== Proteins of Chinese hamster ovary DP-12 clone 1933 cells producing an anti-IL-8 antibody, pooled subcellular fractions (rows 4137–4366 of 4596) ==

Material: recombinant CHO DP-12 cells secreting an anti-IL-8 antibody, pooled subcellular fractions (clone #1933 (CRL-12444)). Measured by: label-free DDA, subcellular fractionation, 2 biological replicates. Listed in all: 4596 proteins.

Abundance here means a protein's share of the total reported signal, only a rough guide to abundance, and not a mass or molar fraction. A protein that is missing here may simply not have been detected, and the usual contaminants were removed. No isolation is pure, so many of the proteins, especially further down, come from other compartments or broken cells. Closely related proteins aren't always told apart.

* I79_014807, Calcium-binding and coiled-coil domain-containing protein 1 [G3HV30] [1.6 ppm]
* I79_004860, SWI/SNF-related matrix-associated actin-dependent regulator of chromatin subfamily A containing DEAD/H box 1 [G3H3N5] [1.6 ppm]
* I79_000751, Ras GTPase-activating protein 2 [G3GSX9] [1.6 ppm]
* I79_004387, Dixin [G3H2H4] [1.6 ppm]
* I79_023942, TBC1 domain family member 13 [G3IJA9] [1.6 ppm]
* I79_015011, RAF proto-oncogene serine/threonine-protein kinase [G3HVN3] [1.6 ppm]
* I79_003239, Copine-4 [G3GZH8] [1.6 ppm]
* I79_006962, Catenin beta-1 [G3H996] [1.6 ppm]
* I79_006687, Exportin-4 [G3H8I5] [1.6 ppm]
* I79_015877, Nuclear factor NF-kappa-B p100 subunit [G3HXW2] [1.6 ppm]
* I79_005960, CCR4-NOT transcription complex subunit 11 [G3H6J7] [1.6 ppm]
* I79_006812, Matrix metalloproteinase-9 [G3H8V1] [1.6 ppm]
* I79_019608, Rhotekin [G3I7V9] [1.6 ppm]
* I79_006093, Protein LTV1-like [G3H6X3] [1.6 ppm]
* I79_024262, Arf-GAP with GTPase, ANK repeat and PH domain-containing protein 1 [G3IK69] [1.5 ppm]
* I79_001259, Golgi reassembly-stacking protein 2 [G3GUA5] [1.5 ppm]
* I79_016235, Tight junction-associated protein 1 [G3HYU3] [1.5 ppm]
* I79_012968, Gamma-glutamyl hydrolase [G3HQ74] [1.5 ppm]
* I79_001614, Oxysterol-binding protein-related protein 10 [G3GV83] [1.5 ppm]
* H671_3g8774, Protein FAM103A1 [G3IA04] [1.5 ppm]
* I79_011679, GPI transamidase component PIG-T [G3HLT6] [1.5 ppm]
* I79_013431, Testis-expressed sequence 10 protein [G3HRG4] [1.5 ppm]
* I79_010480, RING finger and SPRY domain-containing protein 1 [G3HIK8] [1.5 ppm]
* I79_018413, Coiled-coil domain-containing protein 91 [G3I4N0] [1.5 ppm]
* I79_005263, TBC1 domain family member 15 [G3H4Q6] [1.5 ppm]
* I79_014838, Transmembrane protein 63A [G3HV61] [1.5 ppm]
* I79_009474, Protein FAM114A2 [G3HFV7] [1.5 ppm]
* I79_000464, Chromodomain-helicase-DNA-binding protein 2 [G3GSE1] [1.5 ppm]
* I79_023051, Centrosomal protein of 72 kDa [G3IGX4] [1.5 ppm]
* I79_006552, WD repeat domain phosphoinositide-interacting protein 1 [G3H854] [1.5 ppm]
* I79_006201, Ubiquitin-conjugating enzyme E2 A [G3H774] [1.5 ppm]
* I79_015713, Protein UXT [G3HXJ0] [1.5 ppm]
* I79_007198, Thyroid hormone receptor-associated protein 3 [G3H9W7] [1.5 ppm]
* H671_3g9644, Transmembrane protein [G3II28] [1.5 ppm]
* I79_025114, Amyloid beta A4 protein-binding family B member 1 [G3IMH5] [1.5 ppm]
* I79_001821, Glycylpeptide N-tetradecanoyltransferase 2 [G3GVS4] [1.4 ppm]
* I79_013154, Mediator of DNA damage checkpoint protein 1 [G3HQP9] [1.4 ppm]
* I79_019564, Nucleolar MIF4G domain-containing protein 1 [G3I7R7] [1.4 ppm]
* I79_012978, Protein MICAL-3 [G3HQ83] [1.4 ppm]
* I79_000968, Uncharacterized protein C17orf80-like [G3GTI4] [1.4 ppm]
* I79_021308, Rap1 GTPase-GDP dissociation stimulator 1 [G3ICB5] [1.4 ppm]
* I79_007556, NudC domain-containing protein 1 [G3HAU7] [1.4 ppm]
* I79_021829, Box C/D snoRNA protein 1 [G3IDP6] [1.4 ppm]
* I79_011847, Protein URG4 [G3HM96] [1.4 ppm]
* I79_002128, Cytosolic Fe-S cluster assembly factor NUBP1 [G3GWK1] [1.4 ppm]
* I79_004322, Kinesin-like protein [G3H2B3] [1.4 ppm]
* I79_006168, Serine/threonine-protein kinase RIO2 [G3H742] [1.4 ppm]
* I79_008305, Testis-expressed sequence 2 protein [G3HCT9] [1.4 ppm]
* I79_018641, Putative histidyl-tRNA synthetase, mitochondrial [G3I597] [1.4 ppm]
* I79_005861, Putative global transcription activator SNF2L4 [G3H6A7] [1.4 ppm]
* I79_020618, Transcriptional repressor NF-X1 [G3IAJ5] [1.4 ppm]
* I79_012118, Breakpoint cluster region protein [G3HMY8] [1.4 ppm]
* I79_013440, Calcitonin gene-related peptide type 1 receptor [G3HRJ5] [1.4 ppm]
* VMA21, Vacuolar ATPase assembly integral membrane protein VMA21 [G3I4B1] [1.4 ppm]
* I79_008577, Syndecan [G3HDJ3] [1.4 ppm]
* I79_004738, Serine/threonine-protein kinase Nek1 [G3H3C3] [1.4 ppm]
* I79_008092, Transmembrane protein 63B [G3HC88] [1.4 ppm]
* I79_024350, Mitochondrial GTPase 1 [G3IKE9] [1.4 ppm]
* I79_020029, Riboflavin transporter [G3I8Z6] [1.4 ppm]
* I79_018539, Nucleolar protein 12 [G3I4Z9] [1.4 ppm]
* I79_023482, Major facilitator superfamily domain-containing protein 6 [G3II21] [1.4 ppm]
* I79_001640, Phosphoinositide phospholipase C [G3GVA5] [1.4 ppm]
* I79_012513, THO complex subunit 5-like [G3HP10] [1.4 ppm]
* I79_000312, IQ motif and SEC7 domain-containing protein 1 [G3GS04] [1.4 ppm]
* I79_019257, Histone deacetylase complex subunit SAP130 [G3I6X8] [1.4 ppm]
* I79_023074, Telomere length and silencing protein 1 homolog isoform X2 [G3IGZ6] [1.4 ppm]
* I79_009394, Limkain-b1 [G3HFN1] [1.4 ppm]
* H671_2g5731, Chromatin accessibility complex protein 1 [G3I7E4] [1.4 ppm]
* I79_018294, Protein RUFY3 [G3I4B8] [1.4 ppm]
* I79_003853, Galectin [G3H130] [1.4 ppm]
* I79_018154, T-box transcription factor TBX10 [G3I3Y3] [1.4 ppm]
* I79_009853, GTP-binding protein 5 [G3HGW1] [1.4 ppm]
* I79_004008, Set1/Ash2 histone methyltransferase complex subunit ASH2 [G3H1I3] [1.4 ppm]
* H671_xg20023, PDZ domain-containing protein 11 [G3I1F8] [1.3 ppm]
* I79_006214, Dedicator of cytokinesis protein 11 [G3H786] [1.3 ppm]
* I79_011384, E3 ubiquitin-protein ligase UBR5 [G3HL01] [1.3 ppm]
* I79_006980, Centrosomal protein of 55 kDa [G3H9B3] [1.3 ppm]
* I79_011748, Next to BRCA1 gene 1 protein [G3HM04] [1.3 ppm]
* I79_020749, Palmitoyltransferase [G3IAW7] [1.3 ppm]
* I79_023607, Putative global transcription activator SNF2L2 [G3IID9] [1.3 ppm]
* I79_015497, Exostosin-2 [G3HWY2] [1.3 ppm]
* I79_012171, Supervillin [G3HN40] [1.3 ppm]
* I79_006398, Eukaryotic translation initiation factor 3 subunit A [G3H7R2] [1.3 ppm]
* I79_010937, Quinone oxidoreductase [G3HJT5] [1.3 ppm]
* I79_013322, Tubulin-specific chaperone C [G3HR59] [1.3 ppm]
* I79_021580, Protein SDA1-like [G3ID18] [1.3 ppm]
* I79_016908, Hormone-sensitive lipase [G3I0M0] [1.3 ppm]
* I79_011710, Potassium voltage-gated channel subfamily H member 4 [G3HLW6] [1.3 ppm]
* I79_002761, Phospholipid scramblase [G3GY88] [1.3 ppm]
* I79_008551, WD repeat-containing protein 23 [G3HDE7] [1.3 ppm]
* I79_017820, Segment polarity protein dishevelled-like DVL-3 [G3I320] [1.3 ppm]
* I79_019596, Docking protein 1 [G3I7U7] [1.3 ppm]
* I79_016589, Prenylcysteine oxidase-like [G3HZS5] [1.3 ppm]
* I79_023008, N-terminal kinase-like protein [G3IGT2] [1.3 ppm]
* I79_004680, REST corepressor 1 [G3H368] [1.3 ppm]
* I79_019597, Lysyl oxidase-like 3 [G3I7U8] [1.3 ppm]
* I79_023712, Retinoblastoma-binding protein 6 [G3IIN9] [1.3 ppm]
* I79_013522, Tetraspanin [G3HRL6] [1.3 ppm]
* I79_006807, Nuclear receptor coactivator 5 [G3H8U6] [1.3 ppm]
* I79_012279, TBC1 domain family member 25 [G3HNE1] [1.3 ppm]
* I79_019188, TP53-regulated inhibitor of apoptosis 1 [G3I6R1] [1.3 ppm]
* H671_3g9535, Cytochrome c oxidase assembly protein COX15-like [G3IBW2] [1.3 ppm]
* I79_006859, 1-acyl-sn-glycerol-3-phosphate acyltransferase gamma [G3H8X2] [1.3 ppm]
* I79_004726, Metastasis-associated protein MTA1 [G3H3B1] [1.3 ppm]
* I79_003992, Putative G-protein coupled receptor 124 [G3H1G6] [1.3 ppm]
* I79_007850, Serine/threonine-protein kinase 6 [G3HBL6] [1.3 ppm]
* I79_008706, Hereditary hemochromatosis protein-like [G3HDU0] [1.3 ppm]
* I79_008897, TGF-beta receptor type III [G3HEB6] [1.2 ppm]
* I79_008535, Geranylgeranyl transferase type-2 subunit alpha [G3HDD1] [1.2 ppm]
* I79_017843, Protein kinase C gamma type [G3I342] [1.2 ppm]
* I79_018001, A disintegrin and metalloproteinase with thrombospondin motifs 1 [G3I3J3] [1.2 ppm]
* I79_021813, Signal-induced proliferation-associated protein 1 [G3IDN0] [1.2 ppm]
* I79_003506, TELO2 interacting protein 2 [G3H057] [1.2 ppm]
* H671_3g9847, Histone chaperone ASF1B [G3HD13] [1.2 ppm]
* I79_011597, G patch domain-containing protein 8 [G3HLK6] [1.2 ppm]
* I79_022197, Laminin subunit alpha-2 [G3IEP6] [1.2 ppm]
* I79_019240, Death domain-associated protein 6 [G3I6W2] [1.2 ppm]
* I79_018138, Suppression of tumorigenicity 5 [G3I3W7] [1.2 ppm]
* I79_001413, Cell division cycle-associated protein 3 [G3GUP6] [1.2 ppm]
* I79_003212, G-protein coupled receptor 39 [G3GZE9] [1.2 ppm]
* H671_4g11923, Mediator of RNA polymerase II transcription subunit 15 [G3HG10] [1.2 ppm]
* I79_022176, Tyrosine-protein phosphatase non-receptor type 13 [G3IEM6] [1.2 ppm]
* I79_022531, MAM domain-containing protein 2 [G3IFK8] [1.2 ppm]
* I79_023882, Protein RSM22-like, mitochondrial [G3IJ51] [1.2 ppm]
* I79_022383, Mitochondrial tRNA-specific 2-thiouridylase 1 [G3IF67] [1.2 ppm]
* I79_007375, SEC14 domain and spectrin repeat-containing protein 1 [G3HAC7] [1.2 ppm]
* I79_021181, Phosphoglycerate kinase [G3IBZ4] [1.2 ppm]
* I79_009360, tRNA pseudouridine synthase [G3HFK1] [1.2 ppm]
* I79_009372, Proteasome activator complex subunit 4 [G3HFL0] [1.2 ppm]
* I79_024345, Serine/threonine-protein kinase SMG1 [G3IKE4] [1.2 ppm]
* I79_017076, BRI3-binding protein [G3I131] [1.2 ppm]
* I79_011059, Ribonucleases P/MRP protein subunit POP1 [G3HK43] [1.2 ppm]
* I79_001944, Transmembrane protein 168 [G3GW33] [1.2 ppm]
* I79_007402, Conserved oligomeric Golgi complex subunit 4 [G3HAF3] [1.2 ppm]
* I79_007930, Telomere length regulation protein TEL2-like [G3HBX8] [1.2 ppm]
* I79_005221, ZW10 interactor [G3H4L6] [1.2 ppm]
* I79_016488, Golgin subfamily A member 1 [G3HZI4] [1.2 ppm]
* I79_019519, Rab GTPase-binding effector protein 2 [G3I7M6] [1.2 ppm]
* I79_017598, Putative RNA-binding protein EIF1AD [G3I2F6] [1.2 ppm]
* I79_003420, MMS19 nucleotide excision repair protein-like [G3GZX2] [1.2 ppm]
* I79_008606, Neuropilin [G3HDM0] [1.2 ppm]
* I79_011726, Pleckstrin-likey domain-containing family H member 3 [G3HLY2] [1.2 ppm]
* I79_004922, SAM and SH3 domain-containing protein 1 [G3H3T6] [1.2 ppm]
* I79_009121, Extended synaptotagmin-3 [G3HEX2] [1.2 ppm]
* I79_001994, Lysocardiolipin acyltransferase 1 [G3GW77] [1.2 ppm]
* I79_008735, Magnesium transporter MRS2-like, mitochondrial [G3HDW8] [1.2 ppm]
* I79_017405, Peroxisome biogenesis factor 10 [G3I1X6] [1.2 ppm]
* I79_008264, Putative ribosome-binding factor A, mitochondrial [G3HCQ0] [1.2 ppm]
* I79_013086, Round spermatid basic protein 1 [G3HQI4] [1.2 ppm]
* I79_003445, DNA-directed RNA polymerase subunit beta [G3GZZ7] [1.2 ppm]
* I79_001599, Vacuolar protein sorting-associated protein 41-like [G3GV68] [1.2 ppm]
* H671_7g18259, Putative WD repeat-containing protein C2orf44 like protein [G3GZP3] [1.2 ppm]
* I79_022956, Uroporphyrinogen-III synthase [G3IGN6] [1.2 ppm]
* I79_000679, mRNA-capping enzyme [G3GSR1] [1.1 ppm]
* I79_005736, Protocadherin-19 [G3H5Y7] [1.1 ppm]
* I79_024668, Cyclin-T1 [G3ILA5] [1.1 ppm]
* I79_014761, Programmed cell death protein 7 [G3HUY8] [1.1 ppm]
* I79_016368, Nesprin-3 [G3HZ73] [1.1 ppm]
* I79_001686, Protein tweety homolog [G3GVE9] [1.1 ppm]
* I79_003316, Rho guanine nucleotide exchange factor 10 [G3GZM6] [1.1 ppm]
* I79_004501, Thioredoxin-interacting protein [G3H2T0] [1.1 ppm]
* I79_019296, Bifunctional polynucleotide phosphatase/kinase [G3I715] [1.1 ppm]
* I79_012311, Prostaglandin reductase 2 [G3HNH4] [1.1 ppm]
* I79_021900, Testis-expressed protein 30 [G3IDW2] [1.1 ppm]
* I79_012538, Bcl10-interacting CARD protein [G3HP34] [1.1 ppm]
* I79_016593, GrpE protein homolog [G3HZS9] [1.1 ppm]
* I79_014782, Torsin-2A [G3HV09] [1.1 ppm]
* I79_024607, Protein FAM73B [G3IL45] [1.1 ppm]
* I79_013243, Tumor necrosis factor receptor superfamily member 6 [G3HQY4] [1.1 ppm]
* I79_003159, ARL14 effector protein [G3GZ99] [1.1 ppm]
* I79_007341, Graves disease carrier protein-like [G3HA95] [1.1 ppm]
* H671_3g8975, Zinc finger protein [G3HJ64] [1.1 ppm]
* I79_007512, Ubiquinol-cytochrome c reductase complex chaperone CBP3-like [G3HAQ4] [1.1 ppm]
* I79_003843, Actin-related protein 2 [G3H121] [1.1 ppm]
* I79_002302, Conserved oligomeric Golgi complex subunit 2 [G3GX15] [1.1 ppm]
* I79_007792, Tyrosyl-DNA phosphodiesterase 1 [G3HBG4] [1.1 ppm]
* I79_005832, N-acetylglucosamine-1-phosphotransferase subunits alpha/beta [G3H678] [1.1 ppm]
* I79_001006, Transmembrane protein 59 [G3GTM1] [1 ppm]
* I79_005772, Transmembrane protein 66 [G3H619] [1 ppm]
* I79_000358, Protein SHQ1-like [G3GS48] [1 ppm]
* I79_004394, Beta,beta-carotene 9,10-oxygenase [G3H2I1] [1 ppm]
* I79_022515, Serine/threonine-protein phosphatase [G3IFJ2] [1 ppm]
* I79_004281, Anaphase-promoting complex subunit 7 [G3H237] [1 ppm]
* I79_025856, SWI/SNF-related matrix-associated actin-dependent regulator chromatin subfamily E member 1 [G3IPE9] [1 ppm]
* I79_019698, O-phosphoseryl-tRNA(Sec) selenium transferase [G3I841] [1 ppm]
* I79_004446, Plexin-A2 [G3H2M9] [1 ppm]
* H671_5g15020, Abhydrolase domain-containing protein [G3HF97] [1 ppm]
* I79_013493, Serine/threonine-protein phosphatase 6 regulatory ankyrin repeat subunit C [G3HRP7] [1 ppm]
* I79_003775, Adenosine deaminase-like protein [G3H0V6] [1 ppm]
* I79_016645, Glycogen [starch] synthase [G3HZY0] [1 ppm]
* I79_007798, Tetratricopeptide repeat protein 7B [G3HBG9] [1 ppm]
* I79_013584, Transcription initiation factor TFIID subunit 9 [G3HRW0] [0.99 ppm]
* I79_004482, Protein GPR89 [G3H2R2] [0.98 ppm]
* I79_022062, Out at first protein-like [G3IEB7] [0.97 ppm]
* I79_016082, Mortality factor 4-like protein 1 [G3HYF4] [0.97 ppm]
* I79_018146, NF-kappa-B inhibitor alpha [G3I3X5] [0.97 ppm]
* I79_018096, Transforming acidic coiled-coil-containing protein 2 [G3I3S7] [0.96 ppm]
* I79_021110, Regulator of G-protein signaling 19 [G3IBS8] [0.96 ppm]
* I79_020912, Putative asparaginyl-tRNA synthetase, mitochondrial [G3IB94] [0.96 ppm]
* I79_016520, FH1/FH2 domain-containing protein 1 [G3HZL3] [0.96 ppm]
* I79_020940, Uncharacterized protein KIAA1109 [G3IBC0] [0.96 ppm]
* I79_022199, Hamartin [G3IEP8] [0.96 ppm]
* I79_021814, Pecanex-like protein 3 [G3IDN1] [0.95 ppm]
* I79_013723, Zinc finger ZZ-type and EF-hand domain-containing protein 1 [G3HS96] [0.94 ppm]
* I79_022284, Putative cation-transporting ATPase 13A2 [G3IEX9] [0.94 ppm]
* I79_016181, WD and tetratricopeptide repeats protein 1 [G3HYP0] [0.93 ppm]
* I79_004827, Mitochondrial import inner membrane translocase subunit TIM17 [G3H3I0] [0.93 ppm]
* I79_007832, Vezatin [G3HBK0] [0.93 ppm]
* I79_003259, WD repeat-containing protein 82 [G3GZF9] [0.92 ppm]
* I79_020599, Lactosylceramide alpha-2,3-sialyltransferase [G3IAH7] [0.92 ppm]
* I79_017628, Putative DNA dC->dU-editing enzyme APOBEC3 [G3I2J2] [0.92 ppm]
* I79_025136, Mitogen-activated protein kinase kinase kinase kinase 5 [G3IMJ6] [0.91 ppm]
* I79_007687, Transmembrane and ubiquitin-like domain-containing protein 1 [G3HB66] [0.91 ppm]
* I79_009491, General transcription factor IIH subunit 5 [G3HFX4] [0.9 ppm]
* I79_024030, Cytochrome P450 2D10 [G3IJJ5] [0.9 ppm]
* I79_012460, DNA-directed RNA polymerase subunit beta [G3HNW4] [0.9 ppm]
* I79_006992, Lymphocyte-specific helicase [G3H9C5] [0.9 ppm]
* I79_023788, Zinc finger protein ubi-d4 [G3IIW0] [0.89 ppm]
* I79_023455, ATP-binding cassette sub-family D member 4 [G3IHZ5] [0.89 ppm]
* I79_000879, TBC1 domain family member 2B [G3GTA3] [0.88 ppm]
* I79_004277, GPN-loop GTPase 3 [G3H2A6] [0.88 ppm]
* I79_001701, MICAL-like protein 2 [G3GVG4] [0.88 ppm]
* I79_013756, Leucine-rich repeat-containing protein 8D [G3HSC6] [0.88 ppm]
* I79_019297, Proline-rich AKT1 substrate 1 [G3I716] [0.88 ppm]
* I79_010857, DNA-directed RNA polymerase subunit [G3HJK9] [0.87 ppm]
* I79_012128, Guanylate cyclase [G3HMZ8] [0.87 ppm]
* I79_008867, COMM domain-containing protein 7 [G3HE88] [0.87 ppm]
* I79_021627, Calmodulin-regulated spectrin-associated protein 1 [G3ID54] [0.87 ppm]
* I79_015875, Nuclear factor NF-kappa-B p100 subunit [G3HXW0] [0.86 ppm]
* I79_015817, Ras association domain-containing protein 8 [G3HXQ4] [0.86 ppm]